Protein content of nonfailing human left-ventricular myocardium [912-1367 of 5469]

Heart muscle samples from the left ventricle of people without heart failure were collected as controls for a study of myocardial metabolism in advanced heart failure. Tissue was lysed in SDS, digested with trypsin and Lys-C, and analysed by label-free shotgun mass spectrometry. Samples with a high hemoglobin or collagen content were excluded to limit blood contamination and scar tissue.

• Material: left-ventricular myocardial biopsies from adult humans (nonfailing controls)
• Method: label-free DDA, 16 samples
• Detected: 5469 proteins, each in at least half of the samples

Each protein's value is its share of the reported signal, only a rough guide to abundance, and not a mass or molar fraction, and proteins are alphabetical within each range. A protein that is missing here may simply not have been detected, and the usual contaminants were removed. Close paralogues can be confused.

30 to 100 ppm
Alpha-1B-glycoprotein (A1BG); ATP binding cassette subfamily A member 8 (ABCA8); Iron-sulfur clusters transporter ABCB7, mitochondrial (ABCB7); ATP-binding cassette sub-family D member 3 (ABCD3); sn-1-specific diacylglycerol lipase ABHD11 (ABHD11); Isobutyryl-CoA dehydrogenase, mitochondrial (ACAD8); ATP-citrate synthase (ACLY); Low molecular weight phosphotyrosine protein phosphatase (ACP1); Malonate--CoA ligase ACSF3, mitochondrial (ACSF3); Acyl-CoA synthetase short-chain family member 3, mitochondrial (ACSS3); Actin, aortic smooth muscle (ACTA2); Actin-related protein 2 (ACTR2).
Actin-related protein 3 (ACTR3); Acylphosphatase-2 (ACYP2); Alpha-adducin (ADD1); Gamma-adducin (ADD3); Adenylosuccinate lyase (ADSL); A-kinase anchor protein 13 (AKAP13); A-kinase anchor protein 9 (AKAP9); Protein AMBP (AMBP); Aminomethyltransferase, mitochondrial (AMT); Acidic leucine-rich nuclear phosphoprotein 32 family member A (ANP32A); Annexin A7 (ANXA7); Amine oxidase [copper-containing] 3 (AOC3).
Acylamino-acid-releasing enzyme (APEH); DNA repair nuclease/redox regulator APEX1 (APEX1); Adipocyte plasma membrane-associated protein (APMAP); Apolipoprotein B-100 (APOB); Beta-2-glycoprotein 1 (APOH); Adenine phosphoribosyltransferase (APRT); Brefeldin A-inhibited guanine nucleotide-exchange protein 2 (ARFGEF2); Rho GDP-dissociation inhibitor 2 (ARHGDIB); ADP-ribosylation factor-like protein 8B (ARL8B); Actin-related protein 2/3 complex subunit 2 (ARPC2); Actin-related protein 2/3 complex subunit 3 (ARPC3); Asporin (ASPN).
Outer mitochondrial transmembrane helix translocase (ATAD1); V-type proton ATPase subunit B, brain isoform (ATP6V1B2); Zinc-alpha-2-glycoprotein (AZGP1); Barrier-to-autointegration factor (BANF1); Branched-chain alpha-ketoacid dehydrogenase kinase (BCKDK); Carotenoid-cleaving dioxygenase, mitochondrial (BCO2); RecQ-like DNA helicase BLM (BLM); Bleomycin hydrolase (BLMH); Biliverdin reductase A (BLVRA); Ester hydrolase C11orf54 (C11orf54); Complement C5 (C5); Uncharacterized protein C6orf136 (C6orf136).
Complement component C9 (C9); Carbonic anhydrase 1 (CA1); Carbonic anhydrase 2 (CA2); Carbonic anhydrase 4 (CA4); Calmodulin-3 (CALM3/CALM2/CALM1); Caveolae-associated protein 3 (CAVIN3); Caveolae-associated protein 4 (CAVIN4); Carbonyl reductase [NADPH] 1 (CBR1); Coiled-coil domain-containing protein 91 (CCDC91); Hsp90 co-chaperone Cdc37 (CDC37); Phosphatidate cytidylyltransferase 2 (CDS2); Liver carboxylesterase 1 (CES1).
Complement factor B (CFB); Coiled-coil-helix-coiled-coil-helix domain-containing protein 10, mitochondrial (CHCHD10); Calcineurin B homologous protein 1 (CHP1); Inhibitor of nuclear factor kappa-B kinase subunit alpha (CHUK); Cartilage intermediate layer protein 1 (CILP); Cytoskeleton-associated protein 4 (CKAP4); Cytoskeleton-associated protein 5 (CKAP5); Calmegin (CLGN); Chloride intracellular channel protein 1 (CLIC1); Chloride intracellular channel protein 2 (CLIC2); Clustered mitochondria protein homolog (CLUH); UMP-CMP kinase (CMPK1).
Calponin-1 (CNN1); Bifunctional coenzyme A synthase (COASY); Collagen alpha-1(XIV) chain (COL14A1); Coatomer subunit beta (COPB1); Coatomer subunit gamma-1 (COPG1); COP9 signalosome complex subunit 2 (COPS2); COP9 signalosome complex subunit 4 (COPS4); Coatomer subunit zeta-1 (COPZ1); Coenzyme Q-binding protein COQ10 homolog A, mitochondrial (COQ10A); NADPH-dependent 3-demethoxyubiquinone 3-hydroxylase, mitochondrial (COQ7); Oxygen-dependent coproporphyrinogen-III oxidase, mitochondrial (CPOX); Carnitine O-palmitoyltransferase 1, liver isoform (CPT1A).
Probable serine carboxypeptidase CPVL (CPVL); Crk-like protein (CRKL); Rootletin (CROCC); Cullin-4A (CUL4A); Cytochrome b5 (CYB5A); Cytoplasmic FMR1-interacting protein 1 (CYFIP1); Aspartate--tRNA ligase, cytoplasmic (DARS1); Putative hydrolase DDAH2 (DDAH2); Probable ATP-dependent RNA helicase DDX17 (DDX17); Probable ATP-dependent RNA helicase DDX6 (DDX6); Dehydrogenase/reductase SDR family member 7C (DHRS7C); ATP-dependent RNA helicase DHX8 (DHX8).
Distal membrane-arm assembly complex protein 1 (DMAC1); ATP synthase subunit s, mitochondrial (DMAC2L); DnaJ homolog subfamily A member 2 (DNAJA2); DnaJ homolog subfamily A member 3, mitochondrial (DNAJA3); DnaJ homolog subfamily B member 4 (DNAJB4); DnaJ homolog subfamily C member 11 (DNAJC11); Dihydropyrimidinase-related protein 3 (DPYSL3); Dystonin (DST); tRNA-dihydrouridine(20) synthase [NAD(P)+]-like (DUS2); Dynein light chain Tctex-type 1 (DYNLT1); Ethylmalonyl-CoA decarboxylase (ECHDC1); Enoyl-CoA hydratase domain-containing protein 2, mitochondrial (ECHDC2).
Enoyl-CoA hydratase domain-containing protein 3, mitochondrial (ECHDC3); Proteasome adapter and scaffold protein ECM29 (ECPAS); Evolutionarily conserved signaling intermediate in Toll pathway, mitochondrial (ECSIT); Eukaryotic translation initiation factor 2A (EIF2A); Eukaryotic translation initiation factor 2 subunit 1 (EIF2S1); Eukaryotic translation initiation factor 3 subunit B (EIF3B); Eukaryotic translation initiation factor 3 subunit E (EIF3E); Eukaryotic translation initiation factor 3 subunit F (EIF3F); Eukaryotic translation initiation factor 3 subunit M (EIF3M); Eukaryotic translation initiation factor 4 gamma 1 (EIF4G1); Eukaryotic translation initiation factor 4 gamma 2 (EIF4G2); Eukaryotic translation initiation factor 5 (EIF5).
ELAV-like protein 1 (ELAVL1); ELMO domain-containing protein 2 (ELMOD2); Elongin-C (ELOC); ER membrane protein complex subunit 1 (EMC1); EMILIN-1 (EMILIN1); Band 4.1-like protein 2 (EPB41L2); Mammalian ependymin-related protein 1 (EPDR1); Bifunctional epoxide hydrolase 2 (EPHX2); Endoplasmic reticulum aminopeptidase 1 (ERAP1); Erlin-2 (ERLIN2); Fumarylacetoacetase (FAH); Phenylalanine--tRNA ligase alpha subunit (FARSA).
Fibulin-2 (FBLN2); Fibrinogen beta chain (FGB); Acyl-coenzyme A diphosphatase FITM2 (FITM2); Peptidyl-prolyl cis-trans isomerase FKBP1A (FKBP1A); Peptidyl-prolyl cis-trans isomerase FKBP2 (FKBP2); Peptidyl-prolyl cis-trans isomerase FKBP3 (FKBP3); Protein flightless-1 homolog (FLII); Fructosamine-3-kinase (FN3K); Frataxin, mitochondrial (FXN); Lysosomal alpha-glucosidase (GAA); GRB2-associated-binding protein 1 (GAB1); Galactose mutarotase (GALM).
Trifunctional purine biosynthetic protein adenosine-3 (GART); Stalled ribosome sensor GCN1 (GCN1); DNA-directed RNA polymerase II subunit GRINL1A (GCOM1); Guided entry of tail-anchored proteins factor 1 (GET1-SH3BGR); GLOD4; Glutaredoxin-1 (GLRX); Glutaredoxin-3 (GLRX3); Guanine nucleotide-binding protein G(s) subunit alpha isoforms short (GNAS); Guanine nucleotide-binding protein G(I)/G(S)/G(T) subunit beta-1 (GNB1); Guanine nucleotide-binding protein G(I)/G(S)/G(O) subunit gamma-12 (GNG12); Guanine nucleotide-binding protein G(I)/G(S)/G(O) subunit gamma-7 (GNG7); GrpE protein homolog 1, mitochondrial (GRPEL1).
maleylacetoacetate isomerase (GSTZ1); Histidine--tRNA ligase, mitochondrial (HARS2); Haloacid dehalogenase-like hydrolase domain-containing protein 2 (HDHD2); Heme-binding protein 1 (HEBP1); Probable E3 ubiquitin-protein ligase HECTD4 (HECTD4); Beta-hexosaminidase subunit beta (HEXB); HIG1 domain family member 1A, mitochondrial (HIGD1A); Adenosine 5'-monophosphoramidase HINT1 (HINT1); Heme oxygenase 2 (HMOX2); Heterogeneous nuclear ribonucleoprotein A1 (HNRNPA1/HNRNPA1L3); Heterogeneous nuclear ribonucleoprotein C (HNRNPC); Heterogeneous nuclear ribonucleoprotein D-like (HNRNPDL).
Heterogeneous nuclear ribonucleoprotein H3 (HNRNPH3); Heterogeneous nuclear ribonucleoprotein L (HNRNPL); Heterogeneous nuclear ribonucleoprotein R (HNRNPR); Hypoxanthine-guanine phosphoribosyltransferase (HPRT1); (3R)-3-hydroxyacyl-CoA dehydrogenase (HSD17B8); Putative heat shock protein HSP 90-beta 2 (HSP90AB2P); Heat shock 70 kDa protein 12A (HSPA12A); Heat shock 70 kDa protein 12B (HSPA12B); Heat shock-related 70 kDa protein 2 (HSPA2); Heat shock protein beta-8 (HSPB8); Heat shock protein 105 kDa (HSPH1); Isoleucine--tRNA ligase, cytoplasmic (IARS1).
Iron-sulfur cluster assembly factor IBA57, mitochondrial (IBA57); Insulin-degrading enzyme (IDE); Isocitrate dehydrogenase [NAD] subunit gamma, mitochondrial (IDH3G); Immunoglobulin heavy constant mu (IGHM); Interleukin enhancer-binding factor 2 (ILF2); Importin-7 (IPO7); Inositol-3-phosphate synthase 1 (ISYNA1); Integrin alpha-5 (ITGA5); Integrin alpha-6 (ITGA6); Inter-alpha-trypsin inhibitor heavy chain H1 (ITIH1); Junctophilin-2 (JPH2); KN motif and ankyrin repeat domain-containing protein 2 (KANK2).
BTB/POZ domain-containing protein KCTD12 (KCTD12); Kelch-like protein 41 (KLHL41); Importin subunit alpha-4 (KPNA3); Kinectin (KTN1); Leucine--tRNA ligase, cytoplasmic (LARS1); Lipopolysaccharide-binding protein (LBP); LEM domain-containing protein 2 (LEMD2); LIM and calponin homology domains-containing protein 1 (LIMCH1); Lamin-B1 (LMNB1); LIM domain only protein 7 (LMO7); Leiomodin-3 (LMOD3); Leucyl-cystinyl aminopeptidase (LNPEP).
Leucine-rich alpha-2-glycoprotein (LRG1); Leucine-rich repeat-containing protein 59 (LRRC59); U6 snRNA-associated Sm-like protein LSm5 (LSM5); Lysophospholipase-like protein 1 (LYPLAL1); Microtubule actin crosslinking factor 1 (MACF1); MAP7 domain-containing protein 1 (MAP7D1); Mitogen-activated protein kinase 14 (MAPK14); MAP kinase-activated protein kinase 2 (MAPKAPK2); Microtubule-associated protein tau (MAPT); Methionine--tRNA ligase, cytoplasmic (MARS1); S-adenosylmethionine synthase isoform type-2 (MAT2A); Mitochondrial antiviral-signaling protein (MAVS).
Cell surface glycoprotein MUC18 (MCAM); Methylmalonyl-CoA epimerase, mitochondrial (MCEE); Enoyl-[acyl-carrier-protein] reductase, mitochondrial (MECR); Microfibril-associated glycoprotein 4 (MFAP4); Lactadherin (MFGE8); Monoglyceride lipase (MGLL); Microsomal glutathione S-transferase 2 (MGST2); MICOS complex subunit MIC13 (MICOS13); Mitochondrial intermediate peptidase (MIPEP); Protein MIX23 (MIX23); Corrinoid adenosyltransferase MMAB (MMAB); Mannosyl-oligosaccharide glucosidase (MOGS).
Myosin phosphatase Rho-interacting protein (MPRIP); Large ribosomal subunit protein uL1m (MRPL1); Large ribosomal subunit protein mL44 (MRPL44); Small ribosomal subunit protein mS22 (MRPS22); Small ribosomal subunit protein mS25 (MRPS25); Small ribosomal subunit protein mS27 (MRPS27); Small ribosomal subunit protein mS34 (MRPS34); Small ribosomal subunit protein mS35 (MRPS35); Small ribosomal subunit protein uS5m (MRPS5); Small ribosomal subunit protein uS7m (MRPS7); Small ribosomal subunit protein uS9m (MRPS9); Methionine-R-sulfoxide reductase B2, mitochondrial (MSRB2).
Cytochrome c oxidase subunit 1 (MT-CO1); NADH-ubiquinone oxidoreductase chain 2 (MT-ND2); Metaxin-1 (MTX1); Myosin light chain kinase 3 (MYLK3); Unconventional myosin-XVIIIa (MYO18A); Myoferlin (MYOF); NEDD4-binding protein 2-like 2 (N4BP2L2); N-acetyl-D-glucosamine kinase (NAGK); N-acetylneuraminate-9-phosphate synthase (NANS); Alpha-soluble NSF attachment protein (NAPA); Asparagine--tRNA ligase, cytoplasmic (NARS1); ATP-dependent (S)-NAD(P)H-hydrate dehydratase (NAXD).
Neural cell adhesion molecule 1 (NCAM1); Nucleolin (NCL); NADH dehydrogenase [ubiquinone] 1 alpha subcomplex assembly factor 2 (NDUFAF2); NADH dehydrogenase [ubiquinone] 1 alpha subcomplex assembly factor 4 (NDUFAF4); NADH dehydrogenase (ubiquinone) complex I, assembly factor 6 (NDUFAF6); NADH dehydrogenase [ubiquinone] 1 beta subcomplex subunit 7 (NDUFB7); NFU1 iron-sulfur cluster scaffold homolog, mitochondrial (NFU1); Protein NipSnap homolog 1 (NIPSNAP1); Omega-amidase NIT2 (NIT2); Nuclear protein localization protein 4 homolog (NPLOC4); Nucleophosmin (NPM1); Ribosyldihydronicotinamide dehydrogenase [quinone] (NQO2).
NSFL1 cofactor p47 (NSFL1C); Iron-sulfur cluster transfer protein NUBPL (NUBPL); 5-oxoprolinase (OPLAH); Alpha-1-acid glycoprotein 2 (ORM2); Oxysterol-binding protein-related protein 1 (OSBPL1A); Ubiquitin thioesterase OTUB1 (OTUB1); Polyadenylate-binding protein 1 (PABPC1); Protein kinase C and casein kinase substrate in neurons protein 2 (PACSIN2); Protein kinase C and casein kinase substrate in neurons protein 3 (PACSIN3); Platelet-activating factor acetylhydrolase IB subunit beta (PAFAH1B1); Serine/threonine-protein kinase PAK 2 (PAK2); PALM2-AKAP2 fusion protein (PALM2AKAP2).
4'-phosphopantetheine phosphatase (PANK4); Poly [ADP-ribose] polymerase 1 (PARP1); Pterin-4-alpha-carbinolamine dehydratase (PCBD1); Pericentrin (PCNT); Programmed cell death protein 5 (PDCD5); Dual specificity calcium/calmodulin-dependent 3',5'-cyclic nucleotide phosphodiesterase 1C (PDE1C); cGMP-inhibited 3',5'-cyclic phosphodiesterase 3A (PDE3A); 3',5'-cyclic-AMP phosphodiesterase 4A (PDE4A); Protein disulfide-isomerase A4 (PDIA4); [Pyruvate dehydrogenase (acetyl-transferring)] kinase isozyme 2, mitochondrial (PDK2); [Pyruvate dehydrogenase (acetyl-transferring)] kinase isozyme 3, mitochondrial (PDK3); Pyruvate dehydrogenase phosphatase regulatory subunit, mitochondrial (PDPR).
Xaa-Pro dipeptidase (PEPD); Prefoldin subunit 6 (PFDN6); 6-phosphofructo-2-kinase/fructose-2,6-bisphosphatase 2 (PFKFB2); 6-phosphogluconolactonase (PGLS); Glycerol-3-phosphate phosphatase (PGP); Membrane-associated progesterone receptor component 2 (PGRMC2); Phosphorylase b kinase regulatory subunit beta (PHKB); Plakophilin-4 (PKP4); Inactive phospholipase C-like protein 1 (PLCL1); Pyridoxal phosphate homeostasis protein (PLPBP); Mitochondrial-processing peptidase subunit alpha (PMPCA); Mitochondrial-processing peptidase subunit beta (PMPCB).
Patatin-like phospholipase domain-containing protein 2 (PNPLA2); Liprin-alpha-2 (PPFIA2); Peptidyl-prolyl cis-trans isomerase F, mitochondrial (PPIF); Peptidyl-prolyl cis-trans isomerase-like 1 (PPIL1); RelA-associated inhibitor (PPP1R13L); Serine/threonine-protein phosphatase 2A catalytic subunit alpha isoform (PPP2CA); Serine/threonine-protein phosphatase 2A 55 kDa regulatory subunit B alpha isoform (PPP2R2A); Serine/threonine-protein phosphatase 2A 56 kDa regulatory subunit alpha isoform (PPP2R5A); 5'-AMP-activated protein kinase catalytic subunit alpha-2 (PRKAA2); 5'-AMP-activated protein kinase subunit gamma-2 (PRKAG2); Proline-rich basic protein 1 (PROB1); Pre-mRNA-processing-splicing factor 8 (PRPF8).
Exopolyphosphatase PRUNE1 (PRUNE1); Proteasome subunit alpha type-1 (PSMA1); Proteasome subunit alpha type-2 (PSMA2); Proteasome subunit alpha type-3 (PSMA3); Proteasome subunit alpha type-4 (PSMA4); Proteasome subunit beta type-4 (PSMB4); Proteasome subunit beta type-5 (PSMB5); Proteasome subunit beta type-6 (PSMB6); 26S proteasome regulatory subunit 4 (PSMC1); 26S proteasome regulatory subunit 6B (PSMC4); 26S proteasome regulatory subunit 10B (PSMC6); 26S proteasome non-ATPase regulatory subunit 12 (PSMD12).
26S proteasome non-ATPase regulatory subunit 13 (PSMD13); 26S proteasome non-ATPase regulatory subunit 5 (PSMD5); 26S proteasome non-ATPase regulatory subunit 6 (PSMD6); 26S proteasome non-ATPase regulatory subunit 7 (PSMD7); Small ribosomal subunit protein mS39 (PTCD3); Prostaglandin-H2 D-isomerase (PTGDS); Prostaglandin reductase 1 (PTGR1); Prostate tumor-overexpressed gene 1 protein (PTOV1); Pseudouridine-5'-phosphatase (PUDP); Transcriptional activator protein Pur-alpha (PURA); Peroxidasin homolog (PXDN); Glutamine--tRNA ligase (QARS1).
Ras-related protein Rab-10 (RAB10); Ras-related protein Rab-14 (RAB14); Ras-related protein Rab-21 (RAB21); Small ribosomal subunit protein RACK1 (RACK1); RNA-binding protein 3 (RBM3); RNA-binding protein with multiple splicing (RBPMS); Retinol dehydrogenase 14 (RDH14); Radixin (RDX); Oligoribonuclease, mitochondrial (REXO2); 2-iminobutanoate/2-iminopropanoate deaminase (RIDA); RNA-binding protein RO60 (RO60); Large ribosomal subunit protein uL1 (RPL10A).
Large ribosomal subunit protein uL13 (RPL13A); Large ribosomal subunit protein uL22 (RPL17); Large ribosomal subunit protein eL21 (RPL21); Large ribosomal subunit protein eL22 (RPL22); Large ribosomal subunit protein uL23 (RPL23A); Large ribosomal subunit protein eL24 (RPL24); Large ribosomal subunit protein eL27 (RPL27); Large ribosomal subunit protein uL6 (RPL9); Small ribosomal subunit protein eS12 (RPS12); Small ribosomal subunit protein uS11 (RPS14); Small ribosomal subunit protein eS17 (RPS17); Small ribosomal subunit protein eS24 (RPS24).
Small ribosomal subunit protein eS27 (RPS27); Small ribosomal subunit protein eS4, X isoform (RPS4X); Small ribosomal subunit protein eS6 (RPS6); Small ribosomal subunit protein eS8 (RPS8); Ras-related protein R-Ras2 (RRAS2); Reticulon-1 (RTN1); NAD(P)H oxidoreductase RTN4IP1, mitochondrial (RTN4IP1); RNA transcription, translation and transport factor protein (RTRAF); RuvB-like 1 (RUVBL1); RuvB-like 2 (RUVBL2); Protein S100-A10 (S100A10); Protein S100-A4 (S100A4).
Protein S100-A8 (S100A8); Protein S100-A9 (S100A9); Serum amyloid A-1 protein (SAA1); Deoxynucleoside triphosphate triphosphohydrolase SAMHD1 (SAMHD1); Ribosome maturation protein SBDS (SBDS); SR-related and CTD-associated factor 4 (SCAF4); Lysosome membrane protein 2 (SCARB2); Sec1 family domain-containing protein 1 (SCFD1); Protein SCO1 homolog, mitochondrial (SCO1); Sterol carrier protein 2 (SCP2); Syntenin-1 (SDCBP); Succinate dehydrogenase assembly factor 2, mitochondrial (SDHAF2).
Protein transport protein Sec23A (SEC23A); Protein transport protein Sec31A (SEC31A); Septin-11 (SEPTIN11); Septin-9 (SEPTIN9); Pigment epithelium-derived factor (SERPINF1); Plasma protease C1 inhibitor (SERPING1); Endophilin-B1 (SH3GLB1); Sialate O-acetylesterase (SIAE); SLC25A10; Long-chain fatty acid transport protein 1 (SLC27A1); Solute carrier family 2, facilitated glucose transporter member 4 (SLC2A4); SRA stem-loop-interacting RNA-binding protein, mitochondrial (SLIRP).
Mothers against decapentaplegic homolog 5 (SMAD5); SWI/SNF-related matrix-associated actin-dependent regulator of chromatin subfamily D member 2 (SMARCD2); U5 small nuclear ribonucleoprotein 200 kDa helicase (SNRNP200); Small nuclear ribonucleoprotein Sm D3 (SNRPD3); Small nuclear ribonucleoprotein E (SNRPE); Spermatogenesis-associated protein 20 (SPATA20); Mitochondrial inner membrane m-AAA protease component paraplegin (SPG7); SPRY domain-containing protein 4 (SPRYD4); Sulfide:quinone oxidoreductase, mitochondrial (SQOR); Signal recognition particle receptor subunit beta (SRPRB); Signal transducer and activator of transcription 1-alpha/beta (STAT1); Starch-binding domain-containing protein 1 (STBD1).
Stomatin (STOM); Serine-threonine kinase receptor-associated protein (STRAP); Syntaxin-7 (STX7); Activated RNA polymerase II transcriptional coactivator p15 (SUB1); Protein SGT1 homolog (SUGT1); Sulfotransferase 1A4 (SULT1A4/SULT1A3); ATP-dependent RNA helicase SUPV3L1, mitochondrial (SUPV3L1); Heterogeneous nuclear ribonucleoprotein Q (SYNCRIP); Nesprin-1 (SYNE1); Synaptophysin like 1 (SYPL1); Transforming acidic coiled-coil-containing protein 2 (TACC2); Transport and Golgi organization protein 2 homolog (TANGO2).
Threonine--tRNA ligase 1, cytoplasmic (TARS1); Tax1-binding protein 3 (TAX1BP3); Transcription factor A, mitochondrial (TFAM); Transferrin receptor protein 1 (TFRC); Tyrosine-protein kinase receptor Tie-1 (TIE1); Mitochondrial import inner membrane translocase subunit TIM50 (TIMM50); Transketolase (TKT); Voltage-gated monoatomic cation channel TMEM109 (TMEM109); Transmembrane protein 205 (TMEM205); Transmembrane protein 43 (TMEM43); Transmembrane protein 70, mitochondrial (TMEM70); Transportin-1 (TNPO1).
Target of Myb1 membrane trafficking protein (TOM1); TOM1-like protein 2 (TOM1L2); Tripeptidyl-peptidase 2 (TPP2); Trafficking kinesin-binding protein 1 (TRAK1); tRNA methyltransferase 10 homolog C (TRMT10C); Gamma-tubulin complex component 3 (TUBGCP3); Twinfilin-2 (TWF2); Thioredoxin domain-containing protein 5 (TXNDC5); Thioredoxin-like protein 1 (TXNL1); Thymidine phosphorylase (TYMP); Ubiquitin-conjugating enzyme E2 L3 (UBE2L3); E3 ubiquitin-protein ligase UBR4 (UBR4).
UBX domain-containing protein 6 (UBXN6); Ubiquitin carboxyl-terminal hydrolase isozyme L3 (UCHL3); Ubiquitin recognition factor in ER-associated degradation protein 1 (UFD1); E3 UFM1-protein ligase 1 (UFL1); Regulator of nonsense transcripts 1 (UPF1); Ubiquitin carboxyl-terminal hydrolase 14 (USP14); Ubiquitin carboxyl-terminal hydrolase 9X (USP9X); Utrophin (UTRN); von Willebrand factor (VWF); Y-box-binding protein 3 (YBX3); 3'-5' RNA helicase YTHDC2 (YTHDC2); 14-3-3 protein eta (YWHAH).